Title: Outer envelope pore protein 16-2, chloroplastic (LOC100800540), Glycine max [I1L0S5]

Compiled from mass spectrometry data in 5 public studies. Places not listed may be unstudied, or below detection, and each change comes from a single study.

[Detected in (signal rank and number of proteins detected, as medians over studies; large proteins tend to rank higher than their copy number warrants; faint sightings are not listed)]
• alternative protein food: no. 600 of 4300 (1 study)
• tofu: no. 500 of 1300 (1 study)
• radicle: no. 1300 of 3100 (1 study)
• seed: no. 1500 of 3500 (1 study)
• root: no. 3100 of 5500 (1 study)

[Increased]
• flooding (2 days) vs non-flooded, in wild type, in roots including hypocotyl of 4-day-old soybean seedlings, cultivar Enrei: 1.7× (n=3)
• flooding (2 days) vs non-flooded, in mutant line, in roots including hypocotyl of 4-day-old soybean seedlings, flooding-tolerant mutant line: 1.6× (n=3)